# 5567521 (Dynactin subunit 1) in Aedes aegypti

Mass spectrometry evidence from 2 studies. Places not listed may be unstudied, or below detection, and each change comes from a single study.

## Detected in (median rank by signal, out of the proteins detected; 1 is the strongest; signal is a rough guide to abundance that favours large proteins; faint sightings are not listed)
- midgut	no. 1200 of 2900 (1 study)
- testis (Aedes aegypti with Wolbachia pipientis)	no. 1200 of 2400 (1 study)

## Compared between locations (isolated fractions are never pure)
- early embryo vs testis — Aedes aegypti — quantified only in testis (n=3)